Arabidopsis thaliana At2g44060 (LEA26)

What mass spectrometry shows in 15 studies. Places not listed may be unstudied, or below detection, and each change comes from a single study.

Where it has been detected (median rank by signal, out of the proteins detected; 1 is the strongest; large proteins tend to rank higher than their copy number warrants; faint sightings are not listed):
leaf trichomes [#61 of 940 (1 study)]
mature pollen [#520 of 3700 (1 study)]
leaf [#470 of 1700 (6 studies, 420 to 650)]
seed [#1000 of 4600 (2 studies, 600 to 1400)]

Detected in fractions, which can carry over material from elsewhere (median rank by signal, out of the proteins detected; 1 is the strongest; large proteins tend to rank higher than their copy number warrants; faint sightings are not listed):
cell suspension culture, soluble fraction [#150 of 6000 (1 study)]
leaf, endogenous peptides [#46 of 180 (1 study)]
leaf, thylakoid membranes [#260 of 2000 (1 study)]
leaf nuclei, nuclear extract [#310 of 1600 (1 study)]
seed, monosomes [#950 of 6300 (1 study)]

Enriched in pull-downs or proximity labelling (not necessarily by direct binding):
AtMC3-GFP pull-down vs wild-type (no GFP) pull-down, both well-watered [anti-GFP pull-downs from 3-week-old Arabidopsis thaliana plants]: 11× (n=4)
AtMC3-GFP pull-down vs wild-type (no GFP) pull-down, both after water withdrawal for 5 days [anti-GFP pull-downs from 3-week-old Arabidopsis thaliana plants]: 7.4× (n=4)